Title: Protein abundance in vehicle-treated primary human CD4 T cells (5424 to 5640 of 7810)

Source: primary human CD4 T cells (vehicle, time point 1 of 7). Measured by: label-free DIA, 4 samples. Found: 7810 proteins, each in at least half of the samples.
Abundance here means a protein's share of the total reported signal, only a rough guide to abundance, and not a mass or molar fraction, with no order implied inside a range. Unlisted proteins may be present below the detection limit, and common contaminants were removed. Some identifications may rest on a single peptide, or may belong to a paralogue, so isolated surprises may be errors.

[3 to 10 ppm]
Symbol	Protein name
ADARB1	Double-stranded RNA-specific editase 1
AGMAT	Guanidino acid hydrolase, mitochondrial
AGO3	Protein argonaute-3
AKAP9	A-kinase anchor protein 9
ALG3	Dol-P-Man:Man(5)GlcNAc(2)-PP-Dol alpha-1,3-mannosyltransferase
ANAPC16	Anaphase-promoting complex subunit 16
ANKRD52	Serine/threonine-protein phosphatase 6 regulatory ankyrin repeat subunit C
AP4S1	AP-4 complex subunit sigma-1
APOOL	MICOS complex subunit MIC27
ARHGAP35	Rho GTPase-activating protein 35
ARID5B	AT-rich interactive domain-containing protein 5B
ARMC5	Armadillo repeat-containing protein 5
ARV1	Protein ARV1
ASPHD2	Aspartate beta-hydroxylase domain-containing protein 2
ATG101	Autophagy-related protein 101
ATG16L1	Autophagy-related protein 16-1
ATG2B	Autophagy-related protein 2 homolog B
ATP6V0A2	V-type proton ATPase 116 kDa subunit a 2
ATP8B2	Phospholipid-transporting ATPase ID
ATR	Serine/threonine-protein kinase ATR
BANP	Protein BANP
BARD1	BRCA1-associated RING domain protein 1
BBLN	Bublin coiled-coil protein
BBX	HMG box transcription factor BBX
BET1	BET1 homolog
BPHL	Serine hydrolase BPHL
BRCA2	Breast cancer type 2 susceptibility protein
BTBD1	BTB/POZ domain-containing protein 1
BTN2A1	Butyrophilin subfamily 2 member A1
C3	Complement C3
CCDC127	Coiled-coil domain-containing protein 127
CD200R1	Cell surface glycoprotein CD200 receptor 1
CD69	Early activation antigen CD69
CD84	SLAM family member 5
CDK4	Cyclin-dependent kinase 4
CENPH	Centromere protein H
CENPM	Centromere protein M
CENPN	Centromere protein N
CENPO	Centromere protein O
CEP57	Centrosomal protein of 57 kDa
CISH	Cytokine-inducible SH2-containing protein
CLEC16A	Protein CLEC16A
CLN6	Ceroid-lipofuscinosis neuronal protein 6
CNOT8	CCR4-NOT transcription complex subunit 8
COQ9	Ubiquinone biosynthesis protein COQ9, mitochondrial
CSGALNACT2	Chondroitin sulfate N-acetylgalactosaminyltransferase 2
CSNK1G1	Casein kinase I isoform gamma-1
CTC1	CST complex subunit CTC1
CTU1	Cytoplasmic tRNA 2-thiolation protein 1
DCUN1D3	DCN1-like protein 3
DDX59	Probable ATP-dependent RNA helicase DDX59
DENND3	DENN domain-containing protein 3
DMXL1	DmX-like protein 1
DOK1	Docking protein 1
DUSP12	Dual specificity protein phosphatase 12
EAPP	E2F-associated phosphoprotein
EEF1AKMT4/EEF1AKMT4-ECE2	EEF1A lysine methyltransferase 4
ELP6	Elongator complex protein 6
ENGASE	Cytosolic endo-beta-N-acetylglucosaminidase
ETV6	Transcription factor ETV6
FADS1	Acyl-CoA (8-3)-desaturase
FAM117B	Protein FAM117B
FAM177A1	Protein FAM177A1
FASTKD1	FAST kinase domain-containing protein 1, mitochondrial
FBXO45	F-box/SPRY domain-containing protein 1
FBXW2	F-box/WD repeat-containing protein 2
FCF1	rRNA-processing protein FCF1 homolog
FLCN	Folliculin
FLT3LG	Fms-related tyrosine kinase 3 ligand
GLT8D1	Glycosyltransferase 8 domain-containing protein 1
GMEB1	Glucocorticoid modulatory element-binding protein 1
GOLGA5	Golgin subfamily A member 5
GPAT3	Glycerol-3-phosphate acyltransferase 3
GPATCH4	G patch domain-containing protein 4
GPN3	GPN-loop GTPase 3
GTF3A	Transcription factor IIIA
HAPLN3	Hyaluronan and proteoglycan link protein 3
HEATR6	HEAT repeat-containing protein 6
HGSNAT	Heparan-alpha-glucosaminide N-acetyltransferase
HINT3	Adenosine 5'-monophosphoramidase HINT3
HPS4	BLOC-3 complex member HPS4
IFITM2	Interferon-induced transmembrane protein 2
ING3	Inhibitor of growth protein 3
IRF2BP1	Interferon regulatory factor 2-binding protein 1
KCTD18	BTB/POZ domain-containing protein KCTD18
KMT2D	Histone-lysine N-methyltransferase 2D
KNSTRN	Small kinetochore-associated protein
LSR	Lipolysis-stimulated lipoprotein receptor
LYRM2	LYR motif-containing protein 2
MAFG	Transcription factor MafG
MAN1A2	Mannosyl-oligosaccharide 1,2-alpha-mannosidase IB
MAOA	Amine oxidase [flavin-containing] A
MAPK7	Mitogen-activated protein kinase 7
MAST3	Microtubule-associated serine/threonine-protein kinase 3
MBOAT1	Membrane-bound glycerophospholipid O-acyltransferase 1
MCRIP2	MAPK regulated corepressor interacting protein 2
MEF2A	Myocyte-specific enhancer factor 2A
MKRN1	E3 ubiquitin-protein ligase makorin-1
MLLT6	Protein AF-17
MOB2	MOB kinase activator 2
MPHOSPH6	M-phase phosphoprotein 6
MPV17	Mitochondrial inner membrane protein Mpv17
MPZL1	Myelin protein zero-like protein 1
MRPL51	Large ribosomal subunit protein mL51
MSL3	MSL complex subunit 3
MSRA	Mitochondrial peptide methionine sulfoxide reductase
MT-ND5	NADH-ubiquinone oxidoreductase chain 5
MYOF	Myoferlin
N4BP2L1	NEDD4-binding protein 2-like 1
NARF	Nuclear prelamin A recognition factor
NCOA2	Nuclear receptor coactivator 2
NDUFAF5	Arginine-hydroxylase NDUFAF5, mitochondrial
NEDD4	E3 ubiquitin-protein ligase NEDD4
NFKBIE	NF-kappa-B inhibitor epsilon
NLRC5	Protein NLRC5
NLRP1	NACHT, LRR and PYD domains-containing protein 1
NME6	Nucleoside diphosphate kinase 6
NOA1	Nitric oxide-associated protein 1
NOL3	Nucleolar protein 3
NOTCH2	Neurogenic locus notch homolog protein 2
NSMCE1	Non-structural maintenance of chromosomes element 1 homolog
OBI1	ORC ubiquitin ligase 1
P2RX7	P2X purinoceptor 7
PASK	PAS domain-containing serine/threonine-protein kinase
PCMTD1	Protein-L-isoaspartate O-methyltransferase domain-containing protein 1
PDE4A	3',5'-cyclic-AMP phosphodiesterase 4A
PDLIM5	PDZ and LIM domain protein 5
PDSS2	All trans-polyprenyl-diphosphate synthase PDSS2
PHF11	PHD finger protein 11
PHF19	PHD finger protein 19
PI4KB	Phosphatidylinositol 4-kinase beta
PIBF1	Progesterone-induced-blocking factor 1
PIGBOS1	Protein PIGBOS1
PIK3C2B	Phosphatidylinositol 4-phosphate 3-kinase C2 domain-containing subunit beta
PIK3R2	Phosphatidylinositol 3-kinase regulatory subunit beta
PLEKHO1	Pleckstrin homology domain-containing family O member 1
PMF1	Polyamine-modulated factor 1
POLD4	DNA polymerase delta subunit 4
POLE2	DNA polymerase epsilon subunit 2
POT1	Protection of telomeres protein 1
POU2F1	POU domain, class 2, transcription factor 1
PPHLN1	Periphilin-1
PPM1M	Protein phosphatase 1M
PPP1R13L	RelA-associated inhibitor
PTK2	Focal adhesion kinase 1
PTPN9	Tyrosine-protein phosphatase non-receptor type 9
PTTG1	Securin
RAB4A	Ras-related protein Rab-4A
RAD51	DNA repair protein RAD51 homolog 1
RAD51AP1	RAD51-associated protein 1
RAD51C	DNA repair protein RAD51 homolog 3
RALBP1	RalA-binding protein 1
RASGRP2	RAS guanyl-releasing protein 2
RBL1	Retinoblastoma-like protein 1
RCE1	CAAX prenyl protease 2
RIT1	GTP-binding protein Rit1
RNF121	E3 ubiquitin ligase RNF121
RNF166	E3 ubiquitin-protein ligase RNF166
RNF34	E3 ubiquitin-protein ligase RNF34
RNPC3	RNA-binding region-containing protein 3
RNPEPL1	Aminopeptidase RNPEPL1
RPF2	Ribosome production factor 2 homolog
SERGEF	Secretion-regulating guanine nucleotide exchange factor
SFXN4	Sideroflexin-4
SIPA1L1	Signal-induced proliferation-associated 1-like protein 1
SKA2	Spindle and kinetochore-associated protein 2
SLC12A7	Solute carrier family 12 member 7
SLC16A7	Monocarboxylate transporter 2
SLC35B3	Adenosine 3'-phospho 5'-phosphosulfate transporter 2
SLC38A1	Sodium-coupled neutral amino acid symporter 1
SLU7	Pre-mRNA-splicing factor SLU7
SPAG5	Sperm-associated antigen 5
SPIN1	Spindlin-1
SPTY2D1	Protein SPT2 homolog
ST6GAL1	Beta-galactoside alpha-2,6-sialyltransferase 1
STN1	CST complex subunit STN1
STRADA	STE20-related kinase adapter protein alpha
TADA3	Transcriptional adapter 3
TAF1L	Transcription initiation factor TFIID subunit 1-like
TAF5	Transcription initiation factor TFIID subunit 5
TAMM41	Phosphatidate cytidylyltransferase, mitochondrial
TAOK2	Serine/threonine-protein kinase TAO2
TBC1D17	TBC1 domain family member 17
TJP2	Tight junction protein 2
TMEM135	Transmembrane protein 135
TMEM165	Putative divalent cation/proton antiporter TMEM165
TMEM192	Transmembrane protein 192
TMEM209	Transmembrane protein 209
TMEM256	Transmembrane protein 256
TMEM259	Membralin
TMEM41B	Transmembrane protein 41B
TNRC6A	Trinucleotide repeat-containing gene 6A protein
TOMM20	Mitochondrial import receptor subunit TOM20 homolog
TOMM5	Mitochondrial import receptor subunit TOM5 homolog
TRAPPC14	Trafficking protein particle complex subunit 14
TRAV12-2	T cell receptor alpha variable 12-2
TRIT1	tRNA dimethylallyltransferase
TTC39B	Tetratricopeptide repeat protein 39B
TTC5	Tetratricopeptide repeat protein 5
TUBE1	Tubulin epsilon chain
TUSC2	Tumor suppressor candidate 2
UBE2S	Ubiquitin-conjugating enzyme E2 S
UCKL1	Uridine-cytidine kinase-like 1
VMA22	Vacuolar ATPase assembly protein VMA22
WIPI2	WD repeat domain phosphoinositide-interacting protein 2
YTHDF1	YTH domain-containing family protein 1
ZBTB2	Zinc finger and BTB domain-containing protein 2
ZBTB7B	Zinc finger and BTB domain-containing protein 7B
ZDHHC18	Palmitoyltransferase ZDHHC18
ZFPL1	Zinc finger protein-like 1
ZFYVE19	Abscission/NoCut checkpoint regulator
ZNF217	Zinc finger protein 217
ZNF593	Zinc finger protein 593
ZNF609	Zinc finger protein 609
ZNF668	Zinc finger protein 668
ZNF8	Zinc finger protein 8
ZYG11B	Protein zyg-11 homolog B